# Mapkapk5 (MAP kinase-activated protein kinase 5), Mus musculus

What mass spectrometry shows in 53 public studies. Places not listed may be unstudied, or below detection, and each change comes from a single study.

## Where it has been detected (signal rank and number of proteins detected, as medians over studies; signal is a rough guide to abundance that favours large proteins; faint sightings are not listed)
• T cells	rank 1300 of 7400 (1 study)
• spinal cord macrophages	rank 2500 of 8400 (1 study)
• lung	rank 2600 of 8400 (3 studies, 2000 to 3500)
• neural progenitor cells	rank 3000 of 6300 (1 study)
• CD4+ T cells	rank 3100 of 6600 (4 studies, 2700 to 4700)
• embryonic stem cells	rank 3000 of 5700 (9 studies, middle half 2300 to 4400)
• NIH-3T3 cells	rank 3000 of 5700 (1 study)
• neocortex	rank 3000 of 5100 (1 study)
• kidney	rank 3400 of 6800 (2 studies, 3100 to 3700)
• hippocampus	rank 3400 of 6800 (3 studies, 2600 to 4400)
• CGR8 cells	rank 3300 of 6000 (1 study)
• small intestine	rank 3600 of 6900 (1 study)
• blood progenitor cells	rank 4100 of 8300 (1 study)
• embryonic fibroblasts	rank 4100 of 8200 (3 studies, 3600 to 4600)
• B cells	rank 3500 of 6000 (1 study)
• cortical neurons	rank 4300 of 8600 (1 study)
• primary neurons	rank 4900 of 9200 (1 study)
• BV-2 cells	rank 4600 of 8100 (1 study)
• B16 cells	rank 3900 of 5600 (1 study)
• cortex	rank 4300 of 6700 (1 study)
• pluripotent stem cells	rank 4500 of 7000 (1 study)
• cytotoxic T cells	rank 4200 of 6000 (1 study)
• striatum	rank 4800 of 7800 (3 studies, 4100 to 5500)
• spermatogonia	rank 4800 of 7300 (1 study)
• IMG microglial cells	rank 5600 of 8100 (1 study)
• bone marrow-derived macrophages	rank 5500 of 7800 (1 study)

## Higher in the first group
• TLR9 ligand added vs none, in wild-type B cells stimulated with anti-IgM and anti-CD40 [splenic CD23+ B cells from mice, purified and stimulated in vitro]: 1.7× (n=4)
• TLR9 ligand added vs none, in Rock1 knockout B cells stimulated with anti-IgM and anti-CD40 [splenic CD23+ B cells from mice, purified and stimulated in vitro]: 1.4× (n=4)
• 6-AN/Cys@ZIF-8 (24 h) vs untreated [mouse Hepa1-6 hepatoma cells]: 1.6× (n=4)
• CCl4 vs olive oil control [liver of male C57BL/6 mice]: 1.5× (n=3)
• round spermatids vs late diplotene spermatocytes [sorted male germ cells from mouse testis]: quantified only in Round spermatids (n=3)

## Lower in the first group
• smooth muscle Srf knockout vs Cre-negative control [whole aorta of Srf-floxed mice treated with tamoxifen]: 1.6× (n=6)
• voluntary wheel running vs sedentary, male mice at ZT4 [biceps femoris muscle of young mice]: 1.9× (n=3)
• Compound 27 Elovl1 inhibitor (7 days) vs vehicle [membrane fraction of bone marrow cells from INR leukemic mice co-cultured with bone marrow endothelial cells]: 1.6× (n=3)
• NPLC0393 vs no NPLC0393, both with CCl4 [liver of male C57BL/6 mice]: 1.4× (n=3)
• early pachytene vs zygotene spermatocytes [sorted male germ cells from mouse testis]: 1.8× (n=3)

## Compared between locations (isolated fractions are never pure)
• cerebellum vs frontal cortex [Mus musculus]: 2.2× higher (n=8)

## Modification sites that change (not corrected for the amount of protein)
• S212 phosphorylation (O54992): etoposide (0.5 µM, 4 h) vs untreated [mouse embryonic stem cells grown in SILAC medium]: 1.5× higher (n=2)
• Y189 phosphorylation (O54992): TNF vs untreated, both unstimulated [mouse 3T3-L1 adipocytes differentiated in culture]: 3.6× lower (n=4)